## Prostaglandin E2

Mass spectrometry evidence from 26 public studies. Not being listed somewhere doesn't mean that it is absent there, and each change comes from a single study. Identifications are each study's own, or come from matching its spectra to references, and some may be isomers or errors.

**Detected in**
* blood plasma (Homo sapiens) | 4 studies
* blood plasma (Mus musculus) | 3 studies
* blood serum (Homo sapiens) | 2 studies
* lung (Mus musculus) | 2 studies
* sputum (Homo sapiens) | 1 study
* pancreatic cyst fluid (Homo sapiens) | 1 study
* colon mucosa (Homo sapiens) | 1 study
* saliva (Homo sapiens) | 1 study
* cerebrospinal fluid (Homo sapiens) | 1 study
* liver (Macaca fascicularis) | 1 study
* blood serum (Macaca fascicularis) | 1 study
* hepatic portal vein serum (Macaca fascicularis) | 1 study
* brain (Mus musculus) | 1 study
* hindbrain (Mus musculus) | 1 study
* NIH-3T3 cells (Mus musculus) | 1 study
* liver (Mus musculus) | 1 study
* cultured kidney cells (Mus musculus) | 1 study
* kidney (Mus musculus) | 1 study
* colon mucosa (Mus musculus) | 1 study
* feces (Mus musculus) | 1 study
* urine (Rattus norvegicus) | 1 study

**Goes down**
* feces of female C57BL/6J mice bearing subcutaneous tumors | high-cellulose purified diet with 8% inulin vs low-fiber purified diet, both with anti-PD-1 | 1.6× (n=6)